## Plasma metabolites of Dp16-2xIfnrs versus wild-type mice, negative-ion LC-MS

Dp16 mice carry an extra copy of the segment of mouse chromosome 16 that corresponds to much of human chromosome 21, and serve as a model of Down syndrome. That segment includes four interferon receptor genes. In Dp16-2xIfnrs mice, genome editing returns this receptor cluster to two copies while the rest of the duplication remains. Plasma from adult males and females of this line was compared with wild-type controls by untargeted negative-mode LC-MS.

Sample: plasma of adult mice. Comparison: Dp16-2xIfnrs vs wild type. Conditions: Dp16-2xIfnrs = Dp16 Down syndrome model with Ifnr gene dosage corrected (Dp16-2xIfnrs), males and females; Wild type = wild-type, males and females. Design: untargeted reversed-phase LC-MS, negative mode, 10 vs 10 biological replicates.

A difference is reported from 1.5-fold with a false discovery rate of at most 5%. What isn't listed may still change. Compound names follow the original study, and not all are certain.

Of 58 compounds compared, none was higher and 1 lower in “Dp16-2xIfnrs” than in “Wild type”.

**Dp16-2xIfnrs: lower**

| Compound | Fold change | Same direction in |
| --- | --- | --- |
| Cytidine | 1.7x | 10/10 |

Cytidine is lower in the corrected Dp16 line.